PF3D7_0903000, Transmembrane protein, Plasmodium falciparum

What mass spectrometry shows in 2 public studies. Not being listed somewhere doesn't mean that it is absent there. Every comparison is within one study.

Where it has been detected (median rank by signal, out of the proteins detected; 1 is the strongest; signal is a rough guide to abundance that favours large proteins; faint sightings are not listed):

- gametocytes | #2100 of 4300 (1 study)
- cultured cells | #2300 of 3900 (2 studies, 2200 to 2400)

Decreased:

- GD1 knockout vs wild type, day 5 [Plasmodium falciparum gametocytes in cultured human red blood cells]: 1.6× (n=5)